# Pseudomonas aeruginosa bioA, Adenosylmethionine-8-amino-7-oxononanoate aminotransferase [Q9I693]

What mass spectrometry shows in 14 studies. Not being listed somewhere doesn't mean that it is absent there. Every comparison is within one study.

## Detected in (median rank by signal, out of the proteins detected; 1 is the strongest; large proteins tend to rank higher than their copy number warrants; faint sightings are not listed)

- pellicle biofilm — rank 360 of 1800 (1 study)
- cultured cells (Pseudomonas aeruginosa with Pseudomonas phage WCHPA-P1) — rank 590 of 3400 (1 study)
- cultured cells (Pseudomonas aeruginosa with Pseudomonas phage phiKZ) — rank 780 of 3000 (2 studies, 460 to 1100)
- cultured cells — rank 780 of 2900 (12 studies, middle half 600 to 940)
- intracellular in epithelial cells (Pseudomonas aeruginosa with Homo sapiens) — rank 1400 of 4200 (1 study)

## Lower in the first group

- hydrogen peroxide (2 h) vs untreated 2 h control, in Pseudomonas aeruginosa clinical isolate LESB58 grown in cation-adjusted Mueller-Hinton broth: 1.6× (n=4)
- carbenicillin (4 h) vs untreated 4 h control, in Pseudomonas aeruginosa clinical isolate LESB58 grown in cation-adjusted Mueller-Hinton broth: 2.2× (n=4)
- nutrient-replete growth vs 48 h nitrogen starvation, in Pseudomonas aeruginosa UCBPP-PA14 cells in MOPS minimal medium: 4.7× (n=4)